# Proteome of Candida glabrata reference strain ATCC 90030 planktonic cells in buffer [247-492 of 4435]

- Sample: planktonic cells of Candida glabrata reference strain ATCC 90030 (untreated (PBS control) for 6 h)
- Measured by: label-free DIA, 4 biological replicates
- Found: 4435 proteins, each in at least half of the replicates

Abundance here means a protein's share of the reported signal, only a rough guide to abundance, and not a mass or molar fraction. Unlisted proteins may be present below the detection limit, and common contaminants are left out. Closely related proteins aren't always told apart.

rank,gene_name,accession,protein,amount (ppm)
247,ERG13,Q6FS22,Hydroxymethylglutaryl-CoA synthase,730
248,KRS1,Q6FM07,Lysine--tRNA ligase,730
249,ATP7,Q6FKQ0,"ATP synthase subunit d, mitochondrial",730
250,HRI1,Q6FR71,Protein HRI1,720
251,VMA2,Q6FX34,Vacuolar proton pump subunit B,710
252,MLS1,Q6FLE7,Malate synthase,700
253,CAGL0M12727g,Q6FIP8,Mitochondrial acidic protein MAM33,690
254,CAGL0G06886g,Q6FSY4,Skg3/CAF120-like PH-like domain-containing protein,690
255,CAGL0G09581g,Q6FSL8,Elongation factor Tu,690
256,PLB1,Q8TG07,Lysophospholipase 1,680
257,EIS1,Q6FKB4,Eisosome protein 1,680
258,CAGL0A03117g,Q6FYB2,RRM domain-containing protein,680
259,DUT1,Q6FKQ6,Deoxyuridine 5'-triphosphate nucleotidohydrolase,670
260,PYK2,Q6FV12,Pyruvate kinase 2,670
261,CAGL0J07128g,Q6FP28,Dienelactone hydrolase domain-containing protein,660
262,ACS2,Q6FXI2,Acetyl-coenzyme A synthetase 2,660
263,RPS25,Q6FPX5,Small ribosomal subunit protein eS25,660
264,CAGL0F04807g,Q6FUB4,Mitochondrial outer membrane protein OM45,660
265,CAGL0J01699g,B4UN23,Uncharacterized protein,650
266,LSC2,Q6FTX3,Succinate--CoA ligase,650
267,CAGL0F08987g,Q6FTT6,V-type proton ATPase subunit G,650
268,CAGL0H04301g,Q6FS12,Peptidyl-prolyl cis-trans isomerase,650
269,CAGL0I04444g,Q6FQQ2,Phosphoribosylaminoimidazole-succinocarboxamide synthase,640
270,CAGL0H06699g,Q6FRQ7,Glycerol-3-phosphate dehydrogenase,640
271,CAGL0J01331g,Q6FPS5,NAD(P)-binding domain-containing protein,640
272,CAGL0D00198g,Q6FWH2,"(R,R)-butanediol dehydrogenase",640
273,CAGL0M12991g,Q6FIN6,"Threonine--tRNA ligase, cytoplasmic",640
274,RPL43,Q6FRG6,Large ribosomal subunit protein eL43,640
275,CAGL0H02409g,Q6FS94,Eukaryotic translation initiation factor 1A,630
276,CAGL0K03289g,Q6FN26,Glucose-6-phosphate 1-epimerase,630
277,HEK2,Q6FUD8,Heterogeneous nuclear rnp K-like protein 2,620
278,DEF1,Q6FIN4,RNA polymerase II degradation factor 1,610
279,PIR3,Q6FJ80,Cell wall mannoprotein PIR1-like C-terminal domain-containing protein,610
280,CAGL0H03641g,Q6FS42,Pdp3-interacting factor 1,610
281,MBF1,Q6FJN0,Multiprotein-bridging factor 1,610
282,CAGL0K12672g,Q6FLX7,GTP-binding protein YPT1,600
283,IDP2,Q6FXL1,Isocitrate dehydrogenase,600
284,IDH2,Q6FQD0,Isocitrate dehydrogenase,590
285,PUP2,Q6FQY6,Proteasome alpha-type subunits domain-containing protein,590
286,CAGL0D05500g,Q6FVU6,Protein HGH1 homolog,590
287,CAGL0K11726g,Q6FM19,"Serine--tRNA ligase, cytoplasmic",590
288,FCY1,Q6FWB1,Cytosine deaminase,590
289,CAGL0L06160g,Q6FL51,"Cytochrome c oxidase subunit 4, mitochondrial",590
290,SNU13,Q6FQV5,13 kDa ribonucleoprotein-associated protein,590
291,TUB2,Q6FLX8,Tubulin beta chain,590
292,ECM4,Q6FTJ1,GST C-terminal domain-containing protein,590
293,CAGL0D00176g,Q6FWH3,Glutamate dehydrogenase,580
294,ARO3,Q6FRA6,Phospho-2-dehydro-3-deoxyheptonate aldolase,580
295,CAGL0G09713g,Q6FSL2,40S ribosomal protein S30,580
296,TIF3,Q6FQ81,RRM domain-containing protein,580
297,CAGL0E05984g,Q6FUZ5,Uncharacterized protein,580
298,CAGL0K03047g,Q6FN37,HMG box domain-containing protein,580
299,HHOA,Q6FJX6,Histone H1,580
300,CAGL0I10967g,Q6FPX8,Nuclear segregation protein BFR1,570
301,RFS1,Q6FRB1,Flavodoxin-like domain-containing protein,570
302,CAGL0E02739g,Q6FVD6,SGTA homodimerisation domain-containing protein,560
303,GDH2,Q6FT35,NAD-specific glutamate dehydrogenase,560
304,GVP36,Q6FLT1,Protein GVP36,560
305,ARF1,Q6FNU1,ADP-ribosylation factor,560
306,RKI1,Q6FLF8,Ribose-5-phosphate isomerase,550
307,RAS1,Q6FXM8,Uncharacterized protein,550
308,CAGL0F07491g,Q6FU01,EF-hand domain-containing protein,550
309,CAGL0I10494g,Q6FPZ8,MARVEL domain-containing protein,550
310,CAGL0G03663g,Q6FTC1,MSP domain-containing protein,550
311,YPS6,Q6FVH7,Peptidase A1 domain-containing protein,540
312,CAGL0F00231g,Q6FUW0,Mitochondrial phosphate carrier protein,540
313,DSS4,Q6FN61,DSS4,540
314,CAGL0D06556g,Q6FVQ4,"Aspartate--tRNA ligase, cytoplasmic",540
315,RGI1,Q6FPK6,Respiratory growth induced protein 1,540
316,CAGL0A03388g,Q6FY78,Ribosomal protein L15,530
317,ARO8,Q6FTM8,aromatic-amino-acid transaminase,530
318,CAGL0H05137g,Q6FRX5,Aldehyde dehydrogenase domain-containing protein,530
319,HXK2,Q6FRL7,Phosphotransferase,530
320,CAGL0L10780g,Q6FKK8,Uncharacterized protein,530
321,CAGL0F01397g,Q6FUR2,Serine/threonine-protein phosphatase 2A 56 kDa regulatory subunit,530
322,CAGL0D00418g,Q6FWG3,Uncharacterized protein,520
323,CAGL0E06512g,Q6FUX1,Mrp8p,520
324,CAGL0M14025g,Q6FIJ0,Gfo/Idh/MocA-like oxidoreductase N-terminal domain-containing protein,520
325,SDH1,Q6FPU5,"Succinate dehydrogenase [ubiquinone] flavoprotein subunit, mitochondrial",520
326,SPC110,Q6FY25,Spindle pole body component 110,500
327,CAGL0F04895g,Q6FUB0,"Alpha-1,4 glucan phosphorylase",500
328,CAGL0G05830g,Q6FT29,AMP-activated protein kinase glycogen-binding domain-containing protein,500
329,CAGL0D04862g,Q6FVX1,Minichromosome loss protein Mcl1 middle region domain-containing protein,500
330,CAGL0E05346g,Q6FV23,V-type proton ATPase subunit E,500
331,FUR1,Q6FRF1,uracil phosphoribosyltransferase,490
332,CAGL0L09229g,Q6FKR7,Probable electron transfer flavoprotein subunit alpha,490
333,CAGL0L06798g,Q6FL22,Malate dehydrogenase,490
334,ABP1,Q6FWR1,Actin-binding protein,490
335,CAGL0M03223g,Q6FJV7,K Homology domain-containing protein,490
336,CAR2,Q6FK60,Ornithine aminotransferase,490
337,CAGL0I05720g,Q6FQJ6,Translocase of outer membrane 40 kDa subunit,490
338,ALA1,Q6FV21,Alanine--tRNA ligase,480
339,CAGL0G05291g,Q6FT54,N-acetyltransferase domain-containing protein,480
340,SOL3,Q6FQZ7,6-phosphogluconolactonase-like protein,480
341,CAGL0J02992g,Q6FPL0,SAP domain-containing protein,480
342,CAGL0L02013g,Q6FLN7,HMG box domain-containing protein,480
343,PKAR,Q6FQL6,cAMP-dependent protein kinase regulatory subunit,470
344,MNP1,Q6FS47,"54S ribosomal protein L12, mitochondrial",470
345,CAGL0K08184g,Q6FMG7,"Cytochrome c peroxidase, mitochondrial",470
346,RPS23,Q6FLA8,Small ribosomal subunit protein uS12,470
347,CAGL0G10043g,Q6FSJ7,"DNA-directed RNA polymerases I, II, and III subunit RPABC2",470
348,PUB1,Q6FR85,RRM domain-containing protein,470
349,CAGL0A01716g,Q6FY20,nicotinamidase,470
350,CAGL0J11132g,Q6FNJ8,AMP-activated protein kinase glycogen-binding domain-containing protein,460
351,CAGL0D00528g,Q6FWF8,Fatty acid synthase subunit beta,460
352,QCR7,Q6FSJ2,Cytochrome b-c1 complex subunit 7,460
353,CAGL0J00561g,Q6FPV8,Uncharacterized protein,460
354,COX6,Q6FPW4,"Cytochrome c oxidase subunit 6, mitochondrial",460
355,CAGL0L08338g,Q6FKV5,Tropomyosin-2,460
356,CAGL0K05027g,Q6FMU9,Adenylosuccinate synthetase,460
357,CAGL0G09361g,Q6FSM5,"Pyruvate dehydrogenase complex protein X component, mitochondrial",450
358,CAGL0K01595g,Q6FNA0,Actin-related protein 2,450
359,CAGL0E06138g,Q6FUY8,Fatty acid synthase subunit alpha,450
360,CPR5,Q6FSC9,Peptidyl-prolyl cis-trans isomerase,450
361,CAGL0K05313g,Q6FMT8,"Histidine--tRNA ligase, mitochondrial",450
362,CAGL0G06732g,Q6FSZ1,2-isopropylmalate synthase,450
363,ARB1,Q6FWW6,ABC transporter domain-containing protein,440
364,ATP4,Q6FRW0,"ATP synthase subunit 4, mitochondrial",440
365,CAGL0L05874g,Q6FL64,5'-3' exoribonuclease 1,440
366,CAGL0M03465g,Q6FJU7,Ammonia transport outward protein 2,440
367,CAGL0L12078g,Q6FKF1,Pyruvate dehydrogenase E1 component subunit alpha,440
368,FBP1,Q6FRY4,"Fructose-1,6-bisphosphatase",440
369,CAGL0B02431g,Q6FXF1,NADH:ubiquinone reductase (non-electrogenic),430
370,SCL1,Q6FXU9,Proteasome alpha-type subunits domain-containing protein,430
371,CAGL0L06754g,Q6FL24,eRF1/Pelota-like N-terminal domain-containing protein,430
372,CAGL0K09790g,Q6FMA0,Adenylyl cyclase-associated protein,430
373,ADK1,Q6FM32,Adenylate kinase,430
374,HSP12,Q6FPF6,12 kDa heat shock protein,430
375,GAR1,Q6FSB0,H/ACA ribonucleoprotein complex subunit GAR1,430
376,PRO2,Q6FUU0,glutamate-5-semialdehyde dehydrogenase,430
377,KGD1,Q6FSQ3,"2-oxoglutarate dehydrogenase, mitochondrial",420
378,HOM6,Q6FK85,Homoserine dehydrogenase,420
379,CAGL0C02849g,Q6FWU3,Tubulin-specific chaperone A,420
380,FRDS1,Q6FLS0,Fumarate reductase,420
381,CAGL0M12837g,Q6FIP3,2-oxoglutarate reductase,420
382,CAGL0K07744g,Q6FMI7,Nudix hydrolase domain-containing protein,420
383,CAGL0H04785g,Q6FRZ1,UBX domain-containing protein,420
384,MPG1,Q6FRY2,Mannose-1-phosphate guanyltransferase 2,410
385,CAGL0G03091g,Q6FTE7,"Valine--tRNA ligase, mitochondrial",410
386,CAGL0H03905g,Q6FS30,ACT domain-containing protein,410
387,CYS3,Q6FRS2,cystathionine gamma-lyase,410
388,CAGL0A02750g,Q6FY57,26S proteasome regulatory subunit 6A,410
389,CAGL0K02629g,Q6FN55,Enoyl reductase (ER) domain-containing protein,410
390,CAGL0J09922g,Q6FNQ3,Uncharacterized protein,400
391,CAGL0L06974g,Q6FL14,Dienelactone hydrolase domain-containing protein,400
392,SUB2,Q6FL17,ATP-dependent RNA helicase SUB2,400
393,CAGL0L09933g,Q6FKP0,CUE domain-containing protein,400
394,CAGL0H03663g,Q6FS41,Isocitrate dehydrogenase,400
395,CAGL0M00874g,B4UN56,Sm domain-containing protein,400
396,ADH2,Q6FPS0,alcohol dehydrogenase,400
397,CAGL0J03652g,Q6FPI1,leucine--tRNA ligase,400
398,CAGL0M02497g,Q6FJZ0,L37,400
399,OLA1,Q6FXN6,Obg-like ATPase 1,400
400,FPR2,Q6FSC1,FK506-binding protein 2,400
401,CAGL0D01716g,Q6FWA4,DNA sliding clamp PCNA,400
402,ASN2,Q6FPZ1,asparagine synthase (glutamine-hydrolyzing),400
403,CAGL0C01573g,Q6FX01,Phospho-2-dehydro-3-deoxyheptonate aldolase,400
404,ERG6,Q6FRZ7,Sterol 24-C-methyltransferase,390
405,CAGL0L12760g,Q6FKC1,Elongation factor 1-gamma 1,390
406,CAGL0H07887g,Q6FRK3,ATP-grasp domain-containing protein,390
407,CAGL0K07315g,Q6FMK4,Cytochrome c oxidase assembly factor 6,390
408,CYS4,Q6FVB8,Cystathionine beta-synthase,380
409,CAGL0K09702g,Q6FMA4,Enoyl reductase (ER) domain-containing protein,380
410,CAGL0J07062g,Q6FP31,Arginase,380
411,CAGL0I08327g,Q6FQ84,Eukaryotic translation initiation factor 2 subunit gamma,380
412,CAGL0I00814g,Q6FR55,Uncharacterized protein,380
413,CAP1,Q6FN48,F-actin-capping protein subunit alpha,380
414,GPD1,Q6FPW3,Glyceraldehyde-3-phosphate dehydrogenase 1,380
415,MCR1,Q6FUX5,NADH-cytochrome b5 reductase 2,380
416,CHZ1,Q6FWW0,Histone H2A.Z-specific chaperone CHZ1,380
417,CAGL0G04213g,Q6FT98,Uncharacterized protein,380
418,VMA1,Q6FQS3,V-type proton ATPase catalytic subunit A,370
419,TSA1,Q6FMP9,thioredoxin-dependent peroxiredoxin,370
420,PFK1,Q6FTX6,ATP-dependent 6-phosphofructokinase,370
421,CAGL0J03806g,Q6FPH4,Uncharacterized protein,370
422,HXT6/7,Q6FY42,Major facilitator superfamily (MFS) profile domain-containing protein,360
423,ENO1,Q6FTW6,Enolase 1,360
424,CAGL0E06160g,Q6FUY7,t-SNARE coiled-coil homology domain-containing protein,360
425,NOP1,Q6FN88,rRNA 2'-O-methyltransferase fibrillarin,360
426,CAGL0J04620g,Q6FPD7,Pru domain-containing protein,360
427,SUI2,Q6FXR0,Eukaryotic translation initiation factor 2 subunit alpha,360
428,HOM2,Q6FVK7,Aspartate-semialdehyde dehydrogenase,350
429,CAGL0K11297g,Q6FM38,Gluconokinase,350
430,GCV1,Q6FVZ0,Aminomethyltransferase,350
431,ZWF1,Q6FP06,Glucose-6-phosphate 1-dehydrogenase,350
432,CAGL0A02002g,Q6FY08,Inhibitor of glycogen debranching 1,350
433,ABF1,Q6FPT2,ARS-binding factor 1,350
434,MIA40,Q6FW26,Mitochondrial intermembrane space import and assembly protein 40,350
435,CAGL0J09614g,Q6FNR7,H/ACA ribonucleoprotein complex subunit 2,350
436,CPR6,Q6FNU6,Peptidyl-prolyl cis-trans isomerase D,350
437,GLR1,Q6FRV2,Glutathione reductase,350
438,TIF34,Q6FL15,Eukaryotic translation initiation factor 3 subunit I,350
439,CAGL0L04796g,Q6FLB0,Protein SCD6,350
440,TIF5,Q6FW17,W2 domain-containing protein,350
441,CAGL0K09592g,Q6FMA7,Mitochondrial import receptor subunit TOM22,350
442,CAGL0G00902g,Q6FTP4,RanBD1 domain-containing protein,350
443,CAGL0C05313g,Q6FWI9,N-terminal acetyltransferase A complex subunit NAT1,350
444,CAGL0D05742g,Q6FVT5,Dolichyl-diphosphooligosaccharide--protein glycosyltransferase subunit 1,350
445,CAGL0A04697g,Q6FXR7,"37S ribosomal protein YMR-31, mitochondrial",340
446,ERG20,Q6FLV7,Farnesyl pyrophosphate synthase,340
447,PFK2,Q6FKK9,ATP-dependent 6-phosphofructokinase,340
448,CAGL0A02299g,Q6FY38,Secreted protein,340
449,CBF3D,F2Z631,E3 ubiquitin ligase complex SCF subunit,340
450,GPX2,Q6FWZ5,Glutathione peroxidase,340
451,TIF32,Q6FK21,Eukaryotic translation initiation factor 3 subunit A,340
452,RIB5,Q6FVV4,Riboflavin synthase,340
453,HOM3,Q6FPL5,Aspartokinase,340
454,UTR4,Q6FLR5,Enolase-phosphatase E1,340
455,CAGL0K01133g,Q6FNC1,ADF-H domain-containing protein,340
456,ADH6,Q6FRQ0,alcohol dehydrogenase (NADP(+)),340
457,PXA2,Q6FWG6,ABC transporter domain-containing protein,330
458,CAGL0E03564g,Q6FVA2,Septin-type G domain-containing protein,330
459,TIM9,Q6FRT3,Mitochondrial import inner membrane translocase subunit TIM9,330
460,CAGL0F02233g,Q6FUM6,Aminopeptidase P N-terminal domain-containing protein,330
461,PGM1,Q6FMJ8,"phosphoglucomutase (alpha-D-glucose-1,6-bisphosphate-dependent)",330
462,GRE2(A),Q6FV31,NAD-dependent epimerase/dehydratase domain-containing protein,320
463,PIR4,Q6FQH6,Cell wall mannoprotein PIR1-like C-terminal domain-containing protein,320
464,CAGL0C04587g,Q6FWM0,AB hydrolase-1 domain-containing protein,320
465,RHO1,Q6FQ78,GTP-binding protein RHO1,320
466,AIM9,Q6FPJ5,"Altered inheritance of mitochondria protein 9, mitochondrial",320
467,CAGL0H02387g,Q6FS95,Uncharacterized protein,320
468,CAGL0E06490g,Q6FUX2,26S proteasome regulatory subunit 7 homolog,320
469,CAGL0B02794g,Q6FXH8,Adenylosuccinate lyase,310
470,CAGL0J05566g,Q6FP97,Protein MKT1,310
471,TUP11,Q6FVN2,Transcriptional repressor Tup1 N-terminal domain-containing protein,310
472,CAGL0F00561g,Q6FUU6,DNA-directed RNA polymerase subunit,310
473,CAGL0L01309g,Q6FLR4,UV excision repair protein RAD23,310
474,CRN1,Q6FPC9,Coronin,310
475,CAGL0E06226g,Q6FUY4,Aminopeptidase,310
476,CAGL0A02090g,Q6FY05,proline--tRNA ligase,310
477,CAGL0J03960g,Q6FPG7,Uncharacterized protein,310
478,CAGL0K00759g,Q6FND7,Zinc finger ZPR1-type domain-containing protein,310
479,CAGL0K09394g,Q6FMB6,GTP-binding protein YPT31/YPT8,310
480,FRS1,Q6FUP8,Phenylalanine--tRNA ligase beta subunit,310
481,CAGL0M02937g,Q6FJX0,Ubiquitin domain-containing protein DSK2,310
482,CAGL0I02860g,Q6FQW9,Uncharacterized protein,300
483,RPB9,Q6FS48,DNA-directed RNA polymerase II subunit RPB9,300
484,BAT2,Q6FK92,Branched-chain-amino-acid aminotransferase,300
485,CAGL0H07755g,Q6FRK9,Uncharacterized protein,300
486,HCR1,Q6FY89,Eukaryotic translation initiation factor 3 subunit J,300
487,LCL2,Q6FIV0,Long chronological lifespan protein 2,300
488,CAGL0K07293g,Q6FMK5,AMP-dependent synthetase/ligase domain-containing protein,300
489,RIB3,Q6FQB7,"3,4-dihydroxy-2-butanone 4-phosphate synthase",300
490,CAGL0I00572g,Q6FR66,"ATP synthase subunit H, mitochondrial",300
491,mge1,Q6FPH2,"GrpE protein homolog, mitochondrial",300
492,GIN3,Q6FXE5,Meiotic sister chromatid recombination protein 1,300